Os04g0490800 – OSJNBa0076N16.12 protein, Oryza sativa [Q7X7H3]

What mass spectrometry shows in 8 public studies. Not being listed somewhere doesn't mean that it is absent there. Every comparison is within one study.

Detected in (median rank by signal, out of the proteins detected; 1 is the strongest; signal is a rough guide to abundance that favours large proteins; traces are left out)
- leaf: #110 of 6800 (6 studies, 60 to 1200)
- seedling: #200 of 4200 (1 study)
- leaf (Oryza sativa with Schizotetranychus oryzae): #82 of 510 (1 study)
- shoot (Oryza sativa with Rhizoctonia solani): #790 of 4300 (1 study)
- shoot: #820 of 4300 (1 study)